# CELE_T09A12.5 – Stress-associated endoplasmic reticulum protein, Caenorhabditis elegans [Q8MXH3]

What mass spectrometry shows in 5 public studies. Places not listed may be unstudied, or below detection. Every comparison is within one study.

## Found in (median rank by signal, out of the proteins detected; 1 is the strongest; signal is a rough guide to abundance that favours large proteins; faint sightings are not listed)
whole body [#1000 of 5100 (3 studies, 950 to 1300)]
whole organism [#2100 of 3800 (1 study)]
dauer larva [#2000 of 3100 (1 study)]

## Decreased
day 5 vs day 1 of adulthood, wild type [whole adult C. elegans worms]: 3.2x (n=4)